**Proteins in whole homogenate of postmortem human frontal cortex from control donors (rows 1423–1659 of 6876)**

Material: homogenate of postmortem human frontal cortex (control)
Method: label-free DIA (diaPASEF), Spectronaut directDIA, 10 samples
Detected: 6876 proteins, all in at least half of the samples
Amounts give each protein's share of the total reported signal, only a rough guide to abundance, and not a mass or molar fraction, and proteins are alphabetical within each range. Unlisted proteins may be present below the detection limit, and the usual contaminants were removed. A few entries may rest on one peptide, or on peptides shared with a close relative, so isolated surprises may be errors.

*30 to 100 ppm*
AASDHPPT (L-aminoadipate-semialdehyde dehydrogenase-phosphopantetheinyl transferase) [Q9NRN7]
ABR (Active breakpoint cluster region-related protein) [Q12979]
ACAA1 (3-ketoacyl-CoA thiolase, peroxisomal) [P09110]
ACADSB (Short/branched chain specific acyl-CoA dehydrogenase, mitochondrial) [P45954]
ADGRB3 (Adhesion G protein-coupled receptor B3) [O60242]
AFG3L2 (Mitochondrial inner membrane m-AAA protease component AFG3L2) [Q9Y4W6]
AIDA (Axin interactor, dorsalization-associated protein) [Q96BJ3]
AKAP12 (A-kinase anchor protein 12) [Q02952]
ANP32A (Acidic leucine-rich nuclear phosphoprotein 32 family member A) [P39687]
APPL1 (DCC-interacting protein 13-alpha) [Q9UKG1]
ARCN1 (Coatomer subunit delta) [P48444]
ARF4 (ADP-ribosylation factor 4) [P18085]
ARHGEF1 (Rho guanine nucleotide exchange factor 1) [Q92888]
ATP6AP1 (V-type proton ATPase subunit S1) [Q15904]
ATP6V1F (V-type proton ATPase subunit F) [Q16864]
ATXN10 (Ataxin-10) [Q9UBB4]
BBOX1 (Gamma-butyrobetaine dioxygenase) [O75936]
BCL2L2 (Bcl-2-like protein 2) [Q92843]
BPNT1 (3'(2'),5'-bisphosphate nucleotidase 1) [O95861]
BRK1 (Protein BRICK1) [Q8WUW1]
BUB3 (Mitotic checkpoint protein BUB3) [O43684]
C1QB (Complement C1q subcomponent subunit B) [P02746]
C1QBP (Complement component 1 Q subcomponent-binding protein, mitochondrial) [Q07021]
C1QC (Complement C1q subcomponent subunit C) [P02747]
C4A (Complement C4-A) [P0C0L4]
CA4 (Carbonic anhydrase 4) [P22748]
CALB1 (Calbindin) [P05937]
CAPN2 (Calpain-2 catalytic subunit) [P17655]
CARHSP1 (Calcium-regulated heat-stable protein 1) [Q9Y2V2]
CAST (Calpastatin) [P20810]
CCDC124 (Coiled-coil domain-containing protein 124) [Q96CT7]
CFH (Complement factor H) [P08603]
CHMP2A (Charged multivesicular body protein 2a) [O43633]
CHMP6 (Charged multivesicular body protein 6) [Q96FZ7]
CKAP5 (Cytoskeleton-associated protein 5) [Q14008]
CLIC4 (Chloride intracellular channel protein 4) [Q9Y696]
CLPB (Mitochondrial disaggregase) [Q9H078]
CLSTN1 (Calsyntenin-1) [O94985]
CNBP (CCHC-type zinc finger nucleic acid binding protein) [P62633]
CNN3 (Calponin-3) [Q15417]
COPB2 (Coatomer subunit beta') [P35606]
COPS2 (COP9 signalosome complex subunit 2) [P61201]
COX4I1 (Cytochrome c oxidase subunit 4 isoform 1, mitochondrial) [P13073]
COX6C (Cytochrome c oxidase subunit 6C) [P09669]
COX7A2 (Cytochrome c oxidase subunit 7A2, mitochondrial) [P14406]
CPLX1 (Complexin-1) [O14810]
CPNE6 (Copine-6) [O95741]
CPNE8 (Copine-8) [Q86YQ8]
CPSF6 (Cleavage and polyadenylation specificity factor subunit 6) [Q16630]
CPSF7 (Cleavage and polyadenylation specificity factor subunit 7) [Q8N684]
CRBN (Protein cereblon) [Q96SW2]
CRK (Adapter molecule crk) [P46108]
CTNND2 (Catenin delta-2) [Q9UQB3]
CUTA (Protein CutA) [O60888]
CYB5R3 (NADH-cytochrome b5 reductase 3) [P00387]
DCTN6 (Dynactin subunit 6) [O00399]
DDAH2 (Putative hydrolase DDAH2) [O95865]
DDX39B (Spliceosome RNA helicase DDX39B) [Q13838]
DDX5 (Probable ATP-dependent RNA helicase DDX5) [P17844]
DHX15 (ATP-dependent RNA helicase DHX15) [O43143]
DIP2A (Disco-interacting protein 2 homolog A) [Q14689]
DIP2B (Disco-interacting protein 2 homolog B) [Q9P265]
DNAJA4 (DnaJ homolog subfamily A member 4) [Q8WW22]
DNPH1 (5-hydroxymethyl-dUMP N-hydrolase) [O43598]
DTNA (Dystrobrevin alpha) [Q9Y4J8]
DYNC1LI1 (Cytoplasmic dynein 1 light intermediate chain 1) [Q9Y6G9]
ECI1 (Enoyl-CoA delta isomerase 1, mitochondrial) [P42126]
EIF3B (Eukaryotic translation initiation factor 3 subunit B) [P55884]
EIF3E (Eukaryotic translation initiation factor 3 subunit E) [P60228]
EIF3G (Eukaryotic translation initiation factor 3 subunit G) [O75821]
EIF3J (Eukaryotic translation initiation factor 3 subunit J) [O75822]
EIF4B (Eukaryotic translation initiation factor 4B) [P23588]
EIF4G1 (Eukaryotic translation initiation factor 4 gamma 1) [Q04637]
ELAVL3 (ELAV-like protein 3) [Q14576]
EPS15L1 (Epidermal growth factor receptor substrate 15-like 1) [Q9UBC2]
ERH (Enhancer of rudimentary homolog) [P84090]
EXOC3 (Exocyst complex component 3) [O60645]
FAM98B (Protein FAM98B) [Q52LJ0]
FGF1 (Fibroblast growth factor 1) [P05230]
FUBP1 (Far upstream element-binding protein 1) [Q96AE4]
FXYD1 (Phospholemman) [O00168]
GALM (Galactose mutarotase) [Q96C23]
GATM (Glycine amidinotransferase, mitochondrial) [P50440]
GCDH (Glutaryl-CoA dehydrogenase, mitochondrial) [Q92947]
GCSH (Glycine cleavage system H protein, mitochondrial) [P23434]
GFM1 (Elongation factor G, mitochondrial) [Q96RP9]
GFRA2 (GDNF family receptor alpha-2) [O00451]
GJA1 (Gap junction alpha-1 protein) [P17302]
GLIPR2 (Golgi-associated plant pathogenesis-related protein 1) [Q9H4G4]
GLRX (Glutaredoxin-1) [P35754]
GMPPB (Mannose-1-phosphate guanylyltransferase catalytic subunit beta) [Q9Y5P6]
GNAI3 (Guanine nucleotide-binding protein G(i) subunit alpha-3) [P08754]
GPC1 (Glypican-1) [P35052]
GPHN (Gephyrin) [Q9NQX3]
GPRIN1 (G protein-regulated inducer of neurite outgrowth 1) [Q7Z2K8]
GSTM5 (Glutathione S-transferase Mu 5) [P46439]
GSTT2/GSTT2B (Glutathione S-transferase theta-2) [P0CG29]
GSTZ1 (Maleylacetoacetate isomerase) [O43708]
GUCY1A2 (Guanylate cyclase soluble subunit alpha-2) [P33402]
HMGA1 (High mobility group protein HMG-I/HMG-Y) [P17096]
HNRNPAB (Heterogeneous nuclear ribonucleoprotein A/B) [Q99729]
HNRNPH3 (Heterogeneous nuclear ribonucleoprotein H3) [P31942]
HOMER1 (Homer protein homolog 1) [Q86YM7]
HPX (Hemopexin) [P02790]
HUWE1 (E3 ubiquitin-protein ligase HUWE1) [Q7Z6Z7]
HYCC2 (Hyccin 2) [Q8IXS8]
IAH1 (Isoamyl acetate-hydrolyzing esterase 1 homolog) [Q2TAA2]
IGHG4 (Immunoglobulin heavy constant gamma 4) [P01861]
INPP4A (Inositol polyphosphate-4-phosphatase type I A) [Q96PE3]
IQSEC1 (IQ motif and SEC7 domain-containing protein 1) [Q6DN90]
ISOC1 (Isochorismatase domain-containing protein 1) [Q96CN7]
ITPK1 (Inositol-tetrakisphosphate 1-kinase) [Q13572]
ITSN1 (Intersectin-1) [Q15811]
KARS1 (Lysine--tRNA ligase) [Q15046]
KIF5B (Kinesin-1 heavy chain) [P33176]
KPNA4 (Importin subunit alpha-3) [O00629]
KSR2 (Kinase suppressor of Ras 2) [Q6VAB6]
LAMTOR4 (Ragulator complex protein LAMTOR4) [Q0VGL1]
LGALSL (Galectin-related protein) [Q3ZCW2]
LINGO1 (Leucine-rich repeat and immunoglobulin-like domain-containing nogo receptor-interacting protein 1) [Q96FE5]
LRPPRC (Leucine-rich PPR motif-containing protein, mitochondrial) [P42704]
LRRC57 (Leucine-rich repeat-containing protein 57) [Q8N9N7]
LYRM1 (LYR motif-containing protein 1) [O43325]
LYRM4 (LYR motif-containing protein 4) [Q9HD34]
LYRM9 (LYR motif-containing protein 9) [A8MSI8]
MADD (MAP kinase-activating death domain protein) [Q8WXG6]
MANF (Mesencephalic astrocyte-derived neurotrophic factor) [P55145]
MAPK10 (Mitogen-activated protein kinase 10) [P53779]
MAPRE2 (Microtubule-associated protein RP/EB family member 2) [Q15555]
MARCKSL1 (MARCKS-related protein) [P49006]
MBNL1 (Muscleblind-like protein 1) [Q9NR56]
MED15 (Mediator of RNA polymerase II transcription subunit 15) [Q96RN5]
MGLL (Monoglyceride lipase) [Q99685]
MMUT (Methylmalonyl-CoA mutase, mitochondrial) [P22033]
MOB4 (MOB-like protein phocein) [Q9Y3A3]
MT-CO2 (Cytochrome c oxidase subunit 2) [P00403]
MTDH (Protein LYRIC) [Q86UE4]
MUSTN1 (Musculoskeletal embryonic nuclear protein 1) [Q8IVN3]
MYDGF (Myeloid-derived growth factor) [Q969H8]
NAA15 (N-alpha-acetyltransferase 15, NatA auxiliary subunit) [Q9BXJ9]
NAE1 (NEDD8-activating enzyme E1 regulatory subunit) [Q13564]
NAP1L1 (Nucleosome assembly protein 1-like 1) [P55209]
NDUFA4 (Cytochrome c oxidase subunit NDUFA4) [O00483]
NDUFS5 (NADH dehydrogenase [ubiquinone] iron-sulfur protein 5) [O43920]
NDUFS6 (NADH dehydrogenase [ubiquinone] iron-sulfur protein 6, mitochondrial) [O75380]
NEDD8 (Ubiquitin-like protein NEDD8) [Q15843]
NME3 (Nucleoside diphosphate kinase 3) [Q13232]
NPLOC4 (Nuclear protein localization protein 4 homolog) [Q8TAT6]
NUDT11 (Diphosphoinositol polyphosphate phosphohydrolase 3-beta) [Q96G61]
NUDT14 (Uridine diphosphate glucose pyrophosphatase NUDT14) [O95848]
NUDT4B/NUDT4 (Diphosphoinositol polyphosphate phosphohydrolase NUDT4B) [A0A024RBG1]
OSBP (Oxysterol-binding protein 1) [P22059]
PAPSS1 (Bifunctional 3'-phosphoadenosine 5'-phosphosulfate synthase 1) [O43252]
PBXIP1 (Pre-B-cell leukemia transcription factor-interacting protein 1) [Q96AQ6]
PCBD1 (Pterin-4-alpha-carbinolamine dehydratase) [P61457]
PCDH19 (Protocadherin-19) [Q8TAB3]
PCP4 (Calmodulin regulator protein PCP4) [P48539]
PDE1B (Dual specificity calcium/calmodulin-dependent 3',5'-cyclic nucleotide phosphodiesterase 1B) [Q01064]
PGK2 (Phosphoglycerate kinase 2) [P07205]
PICALM (Phosphatidylinositol-binding clathrin assembly protein) [Q13492]
PIP5K1C (Phosphatidylinositol 4-phosphate 5-kinase type-1 gamma) [O60331]
PIR (Pirin) [O00625]
PLEKHB1 (Pleckstrin homology domain-containing family B member 1) [Q9UF11]
PLPBP (Pyridoxal phosphate homeostasis protein) [O94903]
PMVK (Phosphomevalonate kinase) [Q15126]
POTEJ (POTE ankyrin domain family member J) [P0CG39]
PPIL1 (Peptidyl-prolyl cis-trans isomerase-like 1) [Q9Y3C6]
PPM1H (Protein phosphatase 1H) [Q9ULR3]
PPME1 (Protein phosphatase methylesterase 1) [Q9Y570]
PPP1R1B (Protein phosphatase 1 regulatory subunit 1B) [Q9UD71]
PPP1R9B (Neurabin-2) [Q96SB3]
PRKAR1A (cAMP-dependent protein kinase type I-alpha regulatory subunit) [P10644]
PRR36 (Proline-rich protein 36) [Q9H6K5]
PSMA5 (Proteasome subunit alpha type-5) [P28066]
PSMB5 (Proteasome subunit beta type-5) [P28074]
PSMC1 (26S proteasome regulatory subunit 4) [P62191]
PSMD6 (26S proteasome non-ATPase regulatory subunit 6) [Q15008]
PTBP2 (Polypyrimidine tract-binding protein 2) [Q9UKA9]
PTGR2 (Prostaglandin reductase 2) [Q8N8N7]
PTK2 (Focal adhesion kinase 1) [Q05397]
PTPRD (Receptor-type tyrosine-protein phosphatase delta) [P23468]
QKI (KH domain-containing RNA-binding protein QKI) [Q96PU8]
RAB4B (Ras-related protein Rab-4B) [P61018]
RAC3 (Ras-related C3 botulinum toxin substrate 3) [P60763]
RBM25 (RNA-binding protein 25) [P49756]
RBP1 (Retinol-binding protein 1) [P09455]
RHEB (GTP-binding protein Rheb) [Q15382]
RNF40 (E3 ubiquitin-protein ligase BRE1B) [O75150]
RO60 (RNA-binding protein RO60) [P10155]
RUFY2 (RUN and FYVE domain-containing protein 2) [Q8WXA3]
S100A1 (Protein S100-A1) [P23297]
SARS2 (Serine--tRNA ligase, mitochondrial) [Q9NP81]
SBF1 (Myotubularin-related protein 5) [O95248]
SCP2 (Sterol carrier protein 2) [P22307]
SELENOW (Selenoprotein W) [P63302]
SERPINB1 (Leukocyte elastase inhibitor) [P30740]
SERPINB6 (Serpin B6) [P35237]
SH3KBP1 (SH3 domain-containing kinase-binding protein 1) [Q96B97]
SHISA4 (Protein shisa-4) [Q96DD7]
SLC12A4 (Solute carrier family 12 member 4) [Q9UP95]
SLC25A4 (ADP/ATP translocase 1) [P12235]
SLC2A3 (Solute carrier family 2, facilitated glucose transporter member 3) [P11169]
SLC30A3 (Probable proton-coupled zinc antiporter SLC30A3) [Q99726]
SLC3A2 (Amino acid transporter heavy chain SLC3A2) [P08195]
SLC8A2 (Sodium/calcium exchanger 2) [Q9UPR5]
SNRPB2 (U2 small nuclear ribonucleoprotein B'') [P08579]
SNRPE (Small nuclear ribonucleoprotein E) [P62304]
SRC (Proto-oncogene tyrosine-protein kinase Src) [P12931]
SRCIN1 (SRC kinase signaling inhibitor 1) [Q9C0H9]
SRGAP2 (SLIT-ROBO Rho GTPase-activating protein 2) [O75044]
SRP68 (Signal recognition particle subunit SRP68) [Q9UHB9]
SSRP1 (FACT complex subunit SSRP1) [Q08945]
STARD10 (START domain-containing protein 10) [Q9Y365]
STUB1 (E3 ubiquitin-protein ligase CHIP) [Q9UNE7]
TFAM (Transcription factor A, mitochondrial) [Q00059]
THUMPD1 (THUMP domain-containing protein 1) [Q9NXG2]
TIGAR (Fructose-2,6-bisphosphatase TIGAR) [Q9NQ88]
TIMM10 (Mitochondrial import inner membrane translocase subunit Tim10) [P62072]
TK2 (Thymidine kinase 2, mitochondrial) [O00142]
TMPO (Lamina-associated polypeptide 2, isoforms beta/gamma) [P42167]
TMT1A (Thiol S-methyltransferase TMT1A) [Q9H8H3]
TNFAIP8 (Tumor necrosis factor alpha-induced protein 8) [O95379]
TPP2 (Tripeptidyl-peptidase 2) [P29144]
TPT1 (Translationally-controlled tumor protein) [P13693]
TRAPPC6B (Trafficking protein particle complex subunit 6B) [Q86SZ2]
TSNAX (Translin-associated protein X) [Q99598]
TTC9 (Tetratricopeptide repeat protein 9A) [Q92623]
TWF2 (Twinfilin-2) [Q6IBS0]
TXNDC17 (Thioredoxin domain-containing protein 17) [Q9BRA2]
UBE2I (SUMO-conjugating enzyme UBC9) [P63279]
UQCRFS1 (Cytochrome b-c1 complex subunit Rieske, mitochondrial) [P47985]
VAPB (Vesicle-associated membrane protein-associated protein B/C) [O95292]
VDAC3 (Non-selective voltage-gated ion channel VDAC3) [Q9Y277]
VPS4A (Vacuolar protein sorting-associated protein 4A) [Q9UN37]
WDR7 (WD repeat-containing protein 7) [Q9Y4E6]
YTHDF3 (YTH domain-containing family protein 3) [Q7Z739]
ZFYVE21 (Zinc finger FYVE domain-containing protein 21) [Q9BQ24]